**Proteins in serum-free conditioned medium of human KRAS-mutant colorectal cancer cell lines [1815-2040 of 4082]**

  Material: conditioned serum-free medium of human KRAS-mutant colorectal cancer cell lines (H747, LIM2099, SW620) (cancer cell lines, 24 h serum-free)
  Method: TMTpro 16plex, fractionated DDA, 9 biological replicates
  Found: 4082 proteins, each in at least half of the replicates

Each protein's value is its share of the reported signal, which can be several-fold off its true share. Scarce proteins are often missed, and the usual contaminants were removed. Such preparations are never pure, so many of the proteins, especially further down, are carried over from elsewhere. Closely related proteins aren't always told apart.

| rank | gene name | accession | description | amount (ppm) | known location |
| --- | --- | --- | --- | --- | --- |
| 1815 | CDK2 | P24941 | Cyclin-dependent kinase 2 | 110 | cytoplasm and cytoskeleton |
| 1816 | TUBB4B | P68371 | Tubulin beta-4B chain | 110 | cytoplasm and cytoskeleton |
| 1817 | SGSH | P51688 | N-sulphoglucosamine sulphohydrolase | 110 | lysosome |
| 1818 | PDCL3 | Q9H2J4 | Phosducin-like protein 3 | 110 | cytoplasm and perinuclear region |
| 1819 | SIL1 | Q9H173 | Nucleotide exchange factor SIL1 | 110 | endoplasmic reticulum |
| 1820 | CWC27 | Q6UX04 | Spliceosome-associated protein CWC27 homolog | 110 | nucleus |
| 1821 | GRHPR | Q9UBQ7 | Glyoxylate reductase/hydroxypyruvate reductase | 110 |  |
| 1822 | LAMP2 | P13473 | Lysosome-associated membrane glycoprotein 2 | 110 | lysosome and endosome membrane |
| 1823 | FBLN5 | Q9UBX5 | Fibulin-5 | 110 | secreted and extracellular space |
| 1824 | HP1BP3 | Q5SSJ5 | Heterochromatin protein 1-binding protein 3 | 110 | nucleus and chromosome |
| 1825 | ELOC | Q15369 | Elongin-C | 110 | nucleus |
| 1826 | CEP55 | Q53EZ4 | Centrosomal protein of 55 kDa | 110 | cytoplasm and cytoskeleton |
| 1827 | LRRFIP2 | Q9Y608 | Leucine-rich repeat flightless-interacting protein 2 | 110 |  |
| 1828 | POR | P16435 | NADPH--cytochrome P450 reductase | 110 | endoplasmic reticulum |
| 1829 | SMARCC1 | Q92922 | SWI/SNF complex subunit SMARCC1 | 110 | nucleus and cytoplasm |
| 1830 | FSTL3 | O95633 | Follistatin-related protein 3 | 110 | secreted and nucleus |
| 1831 | S100A16 | Q96FQ6 | Protein S100-A16 | 110 | nucleus and nucleolus |
| 1832 | AK3 | Q9UIJ7 | GTP:AMP phosphotransferase AK3, mitochondrial | 110 | mitochondrion |
| 1833 | DERA | Q9Y315 | Deoxyribose-phosphate aldolase | 110 | cytoplasm and cytoplasmic granule |
| 1834 | POP1 | Q99575 | Ribonucleases P/MRP protein subunit POP1 | 110 | nucleus and nucleolus |
| 1835 | RPL22 | P35268 | Large ribosomal subunit protein eL22 | 110 | cytoplasm |
| 1836 | HAPLN3 | Q96S86 | Hyaluronan and proteoglycan link protein 3 | 110 | secreted and extracellular space |
| 1837 | HINT1 | P49773 | Adenosine 5'-monophosphoramidase HINT1 | 110 | cytoplasm and nucleus |
| 1838 | BOLA2 | Q9H3K6 | BolA-like protein 2 | 110 | cytoplasm and nucleus |
| 1839 | ADD1 | P35611 | Alpha-adducin | 110 | cytoplasm and cytoskeleton |
| 1840 | TBL1XR1 | Q9BZK7 | F-box-like/WD repeat-containing protein TBL1XR1 | 110 | nucleus |
| 1841 | CLN5 | O75503 | Bis(monoacylglycero)phosphate synthase CLN5 | 110 | lysosome and membrane |
| 1842 | CSTF1 | Q05048 | Cleavage stimulation factor subunit 1 | 110 | nucleus |
| 1843 | HMOX2 | P30519 | Heme oxygenase 2 | 110 | microsome membrane and endoplasmic reticulum |
| 1844 | HSPBP1 | Q9NZL4 | Hsp70-binding protein 1 | 110 |  |
| 1845 | FXR2 | P51116 | RNA-binding protein FXR2 | 110 | cytoplasm and cytoplasmic ribonucleoprotein granule |
| 1846 | DDX10 | Q13206 | Probable ATP-dependent RNA helicase DDX10 | 110 | cytoplasm and nucleus |
| 1847 | NECTIN1 | Q15223 | Nectin-1 | 110 | cell membrane and cell junction |
| 1848 | RPS26 | P62854 | Small ribosomal subunit protein eS26 | 110 | cytoplasm and cytosol |
| 1849 | CSTF2 | P33240 | Cleavage stimulation factor subunit 2 | 110 | nucleus |
| 1850 | ME2 | P23368 | NAD-dependent malic enzyme, mitochondrial | 110 | mitochondrion |
| 1851 | GLUL | P15104 | Glutamine synthetase | 100 | cytoplasm and cytosol |
| 1852 | UBXN7 | O94888 | UBX domain-containing protein 7 | 100 | nucleus |
| 1853 | PWP1 | Q13610 | Periodic tryptophan protein 1 homolog | 100 | nucleus and nucleolus |
| 1854 | MOB4 | Q9Y3A3 | MOB-like protein phocein | 100 | cytoplasm and perinuclear region |
| 1855 | SQSTM1 | Q13501 | Sequestosome-1 | 100 | cytoplasmic vesicle and autophagosome |
| 1856 | POLR1A | O95602 | DNA-directed RNA polymerase I subunit RPA1 | 100 | nucleus and nucleolus |
| 1857 | SPON2 | Q9BUD6 | Spondin-2 | 100 | secreted and extracellular space |
| 1858 | POLR2D | O15514 | DNA-directed RNA polymerase II subunit RPB4 | 100 | nucleus |
| 1859 | SLC12A2 | P55011 | Solute carrier family 12 member 2 | 100 | basolateral cell membrane |
| 1860 | SULF2 | Q8IWU5 | Extracellular sulfatase Sulf-2 | 100 | endoplasmic reticulum and Golgi |
| 1861 | QPCT | Q16769 | Glutaminyl-peptide cyclotransferase | 100 | secreted |
| 1862 | SUMO3 | P55854 | Small ubiquitin-related modifier 3 | 100 | cytoplasm and nucleus |
| 1863 | CNBP | P62633 | CCHC-type zinc finger nucleic acid binding protein | 100 | nucleus and cytoplasm |
| 1864 | FERMT2 | Q96AC1 | Fermitin family homolog 2 | 100 | cytoplasm and cell cortex |
| 1865 | WDR33 | Q9C0J8 | pre-mRNA 3' end processing protein WDR33 | 100 | nucleus |
| 1866 | RAP1GDS1 | P52306 | Rap1 GTPase-GDP dissociation stimulator 1 | 100 | cytoplasm and cytosol |
| 1867 | PDE12 | Q6L8Q7 | 2',5'-phosphodiesterase 12 | 100 | mitochondrion |
| 1868 | BCAR1 | P56945 | Breast cancer anti-estrogen resistance protein 1 | 100 | cell junction and focal adhesion |
| 1869 | FUBP3 | Q96I24 | Far upstream element-binding protein 3 | 100 | nucleus |
| 1870 | GFUS | Q13630 | GDP-L-fucose synthase | 100 |  |
| 1871 | MYH14 | Q7Z406 | Myosin-14 | 100 |  |
| 1872 | SNX2 | O60749 | Sorting nexin-2 | 100 | early endosome membrane and cell projection |
| 1873 | SUMO4 | Q6EEV6 | Small ubiquitin-related modifier 4 | 100 |  |
| 1874 | BICD2 | Q8TD16 | Protein bicaudal D homolog 2 | 100 | Golgi and cytoplasm |
| 1875 | DTYMK | P23919 | Thymidylate kinase | 100 |  |
| 1876 | PMM2 | O15305 | Phosphomannomutase 2 | 100 | cytoplasm |
| 1877 | TIMM10 | P62072 | Mitochondrial import inner membrane translocase subunit Tim10 | 100 | mitochondrion |
| 1878 | RPL37A | P61513 | Large ribosomal subunit protein eL43 | 100 | cytoplasm |
| 1879 | MVD | P53602 | Diphosphomevalonate decarboxylase | 100 | cytoplasm |
| 1880 | POLR2A | P24928 | DNA-directed RNA polymerase II subunit RPB1 | 100 | nucleus and cytoplasm |
| 1881 | HYI | Q5T013 | Putative hydroxypyruvate isomerase | 100 |  |
| 1882 | GNB2 | P62879 | Guanine nucleotide-binding protein G(I)/G(S)/G(T) subunit beta-2 | 100 | cytoplasm and perinuclear region |
| 1883 | SNU13 | P55769 | NHP2-like protein 1 | 100 | nucleus and nucleolus |
| 1884 | XRCC1 | P18887 | DNA repair protein XRCC1 | 100 | nucleus and chromosome |
| 1885 | NME1 | P15531 | Nucleoside diphosphate kinase A | 100 | cytoplasm and nucleus |
| 1886 | SNX6 | Q9UNH7 | Sorting nexin-6 | 100 | early endosome and early endosome membrane |
| 1887 | NQO2 | P16083 | Ribosyldihydronicotinamide dehydrogenase [quinone] | 100 | cytoplasm |
| 1888 | PRPF6 | O94906 | Pre-mRNA-processing factor 6 | 100 | nucleus and nucleoplasm |
| 1889 | PNPO | Q9NVS9 | Pyridoxine-5'-phosphate oxidase | 100 |  |
| 1890 | FBP1 | P09467 | Fructose-1,6-bisphosphatase 1 | 100 |  |
| 1891 | CHERP | Q8IWX8 | Calcium homeostasis endoplasmic reticulum protein | 100 | cytoplasm and perinuclear region |
| 1892 | SEC23IP | Q9Y6Y8 | SEC23-interacting protein | 100 | cytoplasmic vesicle and copii-coated vesicle membrane |
| 1893 | HIBADH | P31937 | 3-hydroxyisobutyrate dehydrogenase, mitochondrial | 100 | mitochondrion |
| 1894 | CPSF3 | Q9UKF6 | Cleavage and polyadenylation specificity factor subunit 3 | 100 | nucleus |
| 1895 | U2AF1 | Q01081 | Splicing factor U2AF 35 kDa subunit | 100 | nucleus |
| 1896 | IRGQ | Q8WZA9 | Immunity-related GTPase family Q protein | 100 | lysosome and cytoplasmic vesicle |
| 1897 | SF3B6 | Q9Y3B4 | Splicing factor 3B subunit 6 | 100 | nucleus |
| 1898 | FGFBP1 | Q14512 | Fibroblast growth factor-binding protein 1 | 100 | secreted and extracellular space |
| 1899 | GTF2A1 | P52655 | Transcription initiation factor IIA subunit 1 | 100 | nucleus |
| 1900 | LIG1 | P18858 | DNA ligase 1 | 100 | nucleus |
| 1901 | TRIP10 | Q15642 | Cdc42-interacting protein 4 | 99 | cytoplasm and cytoskeleton |
| 1902 | RBM28 | Q9NW13 | RNA-binding protein 28 | 99 | nucleus and nucleolus |
| 1903 | TXLNG | Q9NUQ3 | Gamma-taxilin | 99 | nucleus and cytoplasm |
| 1904 | GNPNAT1 | Q96EK6 | Glucosamine 6-phosphate N-acetyltransferase | 99 | Golgi and endosome membrane |
| 1905 | SYMPK | Q92797 | Symplekin | 99 | cytoplasm and cytoskeleton |
| 1906 | NUDT1 | P36639 | Oxidized purine nucleoside triphosphate hydrolase | 99 | cytoplasm and cytosol |
| 1907 | PLAA | Q9Y263 | Phospholipase A-2-activating protein | 99 | nucleus and cytoplasm |
| 1908 | TRNT1 | Q96Q11 | CCA tRNA nucleotidyltransferase 1, mitochondrial | 99 | mitochondrion and cytoplasm |
| 1909 | GAPVD1 | Q14C86 | GTPase-activating protein and VPS9 domain-containing protein 1 | 99 | membrane and endosome |
| 1910 | LSM5 | Q9Y4Y9 | U6 snRNA-associated Sm-like protein LSm5 | 99 | nucleus |
| 1911 | RIDA | P52758 | 2-iminobutanoate/2-iminopropanoate deaminase | 99 | cytoplasm and nucleus |
| 1912 | RWDD1 | Q9H446 | RWD domain-containing protein 1 | 99 |  |
| 1913 | PFKM | P08237 | ATP-dependent 6-phosphofructokinase, muscle type | 99 | cytoplasm |
| 1914 | NOC2L | Q9Y3T9 | Nucleolar complex protein 2 homolog | 98 | nucleus and nucleoplasm |
| 1915 | ATG3 | Q9NT62 | Ubiquitin-like-conjugating enzyme ATG3 | 98 | cytoplasm |
| 1916 | CDK5RAP3 | Q96JB5 | CDK5 regulatory subunit-associated protein 3 | 98 | endoplasmic reticulum and cytoplasm |
| 1917 | DDX18 | Q9NVP1 | ATP-dependent RNA helicase DDX18 | 98 | nucleus and nucleolus |
| 1918 | SEC13 | P55735 | Protein SEC13 homolog | 98 | cytoplasmic vesicle and copii-coated vesicle membrane |
| 1919 | YKT6 | O15498 | Synaptobrevin homolog YKT6 | 98 | cytoplasm and cytosol |
| 1920 | SERPINB7 | O75635 | Serpin B7 | 98 | cytoplasm |
| 1921 | SDHA | P31040 | Succinate dehydrogenase [ubiquinone] flavoprotein subunit, mitochondrial | 98 | mitochondrion |
| 1922 | ARFGAP2 | Q8N6H7 | ADP-ribosylation factor GTPase-activating protein 2 | 98 | cytoplasm and Golgi |
| 1923 | NUDCD3 | Q8IVD9 | NudC domain-containing protein 3 | 98 |  |
| 1924 | CCNK | O75909 | Cyclin-K | 98 | nucleus |
| 1925 | ZNF207 | O43670 | BUB3-interacting and GLEBS motif-containing protein ZNF207 | 98 | nucleus and chromosome |
| 1926 | BAX | Q07812 | Apoptosis regulator BAX | 98 | mitochondrion and cytoplasm |
| 1927 | INHBB | P09529 | Inhibin beta B chain | 98 | secreted |
| 1928 | OGA | O60502 | Protein O-GlcNAcase | 98 | nucleus and cytoplasm |
| 1929 | MRC2 | Q9UBG0 | C-type mannose receptor 2 | 98 | membrane |
| 1930 | SRPK1 | Q96SB4 | SRSF protein kinase 1 | 97 | cytoplasm and nucleus |
| 1931 | UFM1 | P61960 | Ubiquitin-fold modifier 1 | 97 | nucleus and cytoplasm |
| 1932 | SEPTIN8 | Q92599 | Septin-8 | 97 | cytoplasm and cytoskeleton |
| 1933 | PES1 | O00541 | Pescadillo homolog | 97 | nucleus and nucleolus |
| 1934 | PPP3R1 | P63098 | Calcineurin subunit B type 1 | 97 | cytoplasm and cytosol |
| 1935 | DYNLRB1 | Q9NP97 | Dynein light chain roadblock-type 1 | 97 | cytoplasm and cytoskeleton |
| 1936 | THOC1 | Q96FV9 | THO complex subunit 1 | 97 | nucleus and nucleoplasm |
| 1937 | IGBP1 | P78318 | Immunoglobulin-binding protein 1 | 97 | cytoplasm |
| 1938 | EXOSC9 | Q06265 | Exosome complex component RRP45 | 97 | cytoplasm and nucleus |
| 1939 | SELENBP1 | Q13228 | Methanethiol oxidase | 97 | nucleus and cytoplasm |
| 1940 | NNMT | P40261 | Nicotinamide N-methyltransferase | 97 | cytoplasm |
| 1941 | HSPA2 | P54652 | Heat shock-related 70 kDa protein 2 | 96 | cytoplasm and cytoskeleton |
| 1942 | TNPO3 | Q9Y5L0 | Transportin-3 | 96 | nucleus and cytoplasm |
| 1943 | LZIC | Q8WZA0 | Protein LZIC | 96 |  |
| 1944 | TSR1 | Q2NL82 | Pre-rRNA-processing protein TSR1 homolog | 96 | nucleus and nucleolus |
| 1945 | CRYBG1 | Q9Y4K1 | Beta/gamma crystallin domain-containing protein 1 | 96 |  |
| 1946 | FAM98B | Q52LJ0 | Protein FAM98B | 96 | nucleus and cytoplasm |
| 1947 | LBR | Q14739 | Delta(14)-sterol reductase LBR | 96 | nucleus and endoplasmic reticulum |
| 1948 | EIF2B4 | Q9UI10 | Translation initiation factor eIF2B subunit delta | 96 | cytoplasm and cytosol |
| 1949 | CCNB1 | P14635 | G2/mitotic-specific cyclin-B1 | 95 | cytoplasm and nucleus |
| 1950 | RPP30 | P78346 | Ribonuclease P protein subunit p30 | 95 | nucleus and nucleolus |
| 1951 | PPP4R2 | Q9NY27 | Serine/threonine-protein phosphatase 4 regulatory subunit 2 | 95 | cytoplasm and cytoskeleton |
| 1952 | UBE2C | O00762 | Ubiquitin-conjugating enzyme E2 C | 95 |  |
| 1953 | CAPS | Q13938 | Calcyphosin | 95 | cytoplasm |
| 1954 | RPS27L | Q71UM5 | Ribosomal protein eS27-like | 95 |  |
| 1955 | STK10 | O94804 | Serine/threonine-protein kinase 10 | 95 | cell membrane |
| 1956 | GET3 | O43681 | ATPase GET3 | 95 | cytoplasm and endoplasmic reticulum |
| 1957 | CNOT3 | O75175 | CCR4-NOT transcription complex subunit 3 | 94 | cytoplasm and nucleus |
| 1958 | SNRNP40 | Q96DI7 | U5 small nuclear ribonucleoprotein 40 kDa protein | 94 | nucleus |
| 1959 | SEC22B | O75396 | Vesicle-trafficking protein SEC22b | 94 | endoplasmic reticulum and Golgi |
| 1960 | POLE3 | Q9NRF9 | DNA polymerase epsilon subunit 3 | 94 | nucleus |
| 1961 | FTSJ3 | Q8IY81 | pre-rRNA 2'-O-ribose RNA methyltransferase FTSJ3 | 94 | nucleus and nucleolus |
| 1962 | C11orf54 | Q9H0W9 | Ester hydrolase C11orf54 | 94 | nucleus and cytoplasm |
| 1963 | KIAA1143 | Q96AT1 | Uncharacterized protein KIAA1143 | 94 |  |
| 1964 | EIF4E | P06730 | Eukaryotic translation initiation factor 4E | 94 | cytoplasm and p-body |
| 1965 | TIMM9 | Q9Y5J7 | Mitochondrial import inner membrane translocase subunit Tim9 | 94 | mitochondrion |
| 1966 | ANGPTL4 | Q9BY76 | Angiopoietin-related protein 4 | 94 | secreted and extracellular space |
| 1967 | PCSK1N | Q9UHG2 | ProSAAS | 94 | secreted and Golgi |
| 1968 | PPP6R3 | Q5H9R7 | Serine/threonine-protein phosphatase 6 regulatory subunit 3 | 94 | cytoplasm and nucleus |
| 1969 | PPP4R3A | Q6IN85 | Serine/threonine-protein phosphatase 4 regulatory subunit 3A | 94 | cytoplasm and cytoskeleton |
| 1970 | F10 | P00742 | Coagulation factor X | 93 | secreted |
| 1971 | PTPN12 | Q05209 | Tyrosine-protein phosphatase non-receptor type 12 | 93 | cytoplasm and cell junction |
| 1972 | NEK9 | Q8TD19 | Serine/threonine-protein kinase Nek9 | 93 | cytoplasm and nucleus |
| 1973 | PROCR | Q9UNN8 | Endothelial protein C receptor | 93 | membrane |
| 1974 | TFAM | Q00059 | Transcription factor A, mitochondrial | 93 | mitochondrion |
| 1975 | TOR1B | O14657 | Torsin-1B | 93 | endoplasmic reticulum and nucleus |
| 1976 | MGAT2 | Q10469 | Alpha-1,6-mannosyl-glycoprotein 2-beta-N-acetylglucosaminyltransferase | 93 | Golgi |
| 1977 | STK24 | Q9Y6E0 | Serine/threonine-protein kinase 24 | 93 | cytoplasm and nucleus |
| 1978 | AGA | P20933 | N(4)-(beta-N-acetylglucosaminyl)-L-asparaginase | 93 | lysosome |
| 1979 | TNFRSF1A | P19438 | Tumor necrosis factor receptor superfamily member 1A | 93 | cell membrane and Golgi |
| 1980 | GREM1 | O60565 | Gremlin-1 | 93 | secreted |
| 1981 | SUCLG2 | Q96I99 | Succinate--CoA ligase [GDP-forming] subunit beta, mitochondrial | 93 | mitochondrion |
| 1982 | TOLLIP | Q9H0E2 | Toll-interacting protein | 93 | cytoplasm and endosome |
| 1983 | AP1S1 | P61966 | AP-1 complex subunit sigma-1A | 93 | Golgi and cytoplasmic vesicle membrane |
| 1984 | DYNLL1 | P63167 | Dynein light chain 1, cytoplasmic | 93 | cytoplasm and cytoskeleton |
| 1985 | EMILIN1 | Q9Y6C2 | EMILIN-1 | 93 | secreted and extracellular space |
| 1986 | EPHA4 | P54764 | Ephrin type-A receptor 4 | 92 | cell membrane and cell projection |
| 1987 | KPNA6 | O60684 | Importin subunit alpha-7 | 92 |  |
| 1988 | HNRNPH2 | P55795 | Heterogeneous nuclear ribonucleoprotein H2 | 92 | nucleus and nucleoplasm |
| 1989 | SNAP29 | O95721 | Synaptosomal-associated protein 29 | 92 | cytoplasm and Golgi |
| 1990 | CDH11 | P55287 | Cadherin-11 | 92 | cell membrane |
| 1991 | LIN7C | Q9NUP9 | Protein lin-7 homolog C | 92 | cell membrane and basolateral cell membrane |
| 1992 | SHC1 | P29353 | SHC-transforming protein 1 | 92 | cytoplasm and cell junction |
| 1993 | RAB10 | P61026 | Ras-related protein Rab-10 | 92 | cytoplasmic vesicle membrane and Golgi |
| 1994 | MBNL1 | Q9NR56 | Muscleblind-like protein 1 | 92 | nucleus and cytoplasm |
| 1995 | TRIP6 | Q15654 | Thyroid receptor-interacting protein 6 | 92 | cytoplasm and cytoskeleton |
| 1996 | WIPF2 | Q8TF74 | WAS/WASL-interacting protein family member 2 | 92 | cytoplasm and cytoskeleton |
| 1997 | HGFAC | Q04756 | Hepatocyte growth factor activator serine protease | 92 | secreted |
| 1998 | GIGYF2 | Q6Y7W6 | GRB10-interacting GYF protein 2 | 91 |  |
| 1999 | PGRMC1 | O00264 | Membrane-associated progesterone receptor component 1 | 91 | microsome membrane and smooth endoplasmic reticulum membrane |
| 2000 | UHRF1 | Q96T88 | E3 ubiquitin-protein ligase UHRF1 | 91 | nucleus |
| 2001 | MAP1A | P78559 | Microtubule-associated protein 1A | 91 | cytoplasm and cytoskeleton |
| 2002 | TACSTD2 | P09758 | Tumor-associated calcium signal transducer 2 | 91 | membrane |
| 2003 | ADAMTS12 | P58397 | A disintegrin and metalloproteinase with thrombospondin motifs 12 | 91 | secreted and extracellular space |
| 2004 | RBM34 | P42696 | RNA-binding protein 34 | 91 | nucleus and nucleolus |
| 2005 | POLR2E | P19388 | DNA-directed RNA polymerases I, II, and III subunit RPABC1 | 91 | nucleus and nucleolus |
| 2006 | L1RE1 | Q9UN81 | LINE-1 retrotransposable element ORF1 protein | 90 | nucleus and nucleolus |
| 2007 | RRP12 | Q5JTH9 | RRP12-like protein | 90 | nucleus and nucleolus |
| 2008 | AMIGO2 | Q86SJ2 | Amphoterin-induced protein 2 | 90 | cell membrane and nucleus |
| 2009 | SRPRA | P08240 | Signal recognition particle receptor subunit alpha | 90 | endoplasmic reticulum |
| 2010 | RABGGTA | Q92696 | Geranylgeranyl transferase type-2 subunit alpha | 90 |  |
| 2011 | ZCCHC8 | Q6NZY4 | Zinc finger CCHC domain-containing protein 8 | 90 | nucleus and nucleoplasm |
| 2012 | EEF1E1 | O43324 | Eukaryotic translation elongation factor 1 epsilon-1 | 90 | cytoplasm and cytosol |
| 2013 | HINT2 | Q9BX68 | Adenosine 5'-monophosphoramidase HINT2 | 90 | mitochondrion |
| 2014 | TNFRSF12A | Q9NP84 | Tumor necrosis factor receptor superfamily member 12A | 90 | membrane |
| 2015 | UFC1 | Q9Y3C8 | Ubiquitin-fold modifier-conjugating enzyme 1 | 90 |  |
| 2016 | PREPL | Q4J6C6 | Prolyl endopeptidase-like | 89 | cytoplasm and cytosol |
| 2017 | TIGAR | Q9NQ88 | Fructose-2,6-bisphosphatase TIGAR | 89 | cytoplasm and nucleus |
| 2018 | FTO | Q9C0B1 | Alpha-ketoglutarate-dependent dioxygenase FTO | 89 | nucleus and cytoplasm |
| 2019 | PM20D2 | Q8IYS1 | Xaa-Arg dipeptidase | 89 |  |
| 2020 | THYN1 | Q9P016 | Thymocyte nuclear protein 1 | 89 | nucleus |
| 2021 | PACSIN3 | Q9UKS6 | Protein kinase C and casein kinase substrate in neurons protein 3 | 89 | cytoplasm and cell membrane |
| 2022 | ROCK1 | Q13464 | Rho-associated protein kinase 1 | 89 | cytoplasm and cytoskeleton |
| 2023 | CLIP2 | Q9UDT6 | CAP-Gly domain-containing linker protein 2 | 89 | cytoplasm and cytoskeleton |
| 2024 | IMMT | Q16891 | MICOS complex subunit MIC60 | 89 | mitochondrion |
| 2025 | C19orf53 | Q9UNZ5 | Leydig cell tumor 10 kDa protein homolog | 89 |  |
| 2026 | UCHL5 | Q9Y5K5 | Ubiquitin carboxyl-terminal hydrolase isozyme L5 | 89 | cytoplasm and nucleus |
| 2027 | GALNT1 | Q10472 | Polypeptide N-acetylgalactosaminyltransferase 1 | 89 | Golgi and secreted |
| 2028 | EPDR1 | Q9UM22 | Mammalian ependymin-related protein 1 | 89 | lysosome and secreted |
| 2029 | CBFB | Q13951 | Core-binding factor subunit beta | 89 | nucleus |
| 2030 | CBS | P0DN79 | Cystathionine beta-synthase-like protein | 89 |  |
| 2031 | OPTN | Q96CV9 | Optineurin | 88 | cytoplasm and perinuclear region |
| 2032 | COX17 | Q14061 | Cytochrome c oxidase copper chaperone | 88 | mitochondrion and cytoplasm |
| 2033 | EXTL2 | Q9UBQ6 | Exostosin-like 2 | 88 | endoplasmic reticulum and secreted |
| 2034 | PALLD | Q8WX93 | Palladin | 88 | cytoplasm and cytoskeleton |
| 2035 | USP47 | Q96K76 | Ubiquitin carboxyl-terminal hydrolase 47 | 88 | cytoplasm |
| 2036 | RAB35 | Q15286 | Ras-related protein Rab-35 | 88 | cell membrane and membrane |
| 2037 | CCDC9 | Q9Y3X0 | Coiled-coil domain-containing protein 9 | 88 |  |
| 2038 | POLD3 | Q15054 | DNA polymerase delta subunit 3 | 87 | cytoplasm and nucleus |
| 2039 | TGFBR3 | Q03167 | Transforming growth factor beta receptor type 3 | 87 | cell membrane and secreted |
| 2040 | CTH | P32929 | Cystathionine gamma-lyase | 87 | cytoplasm |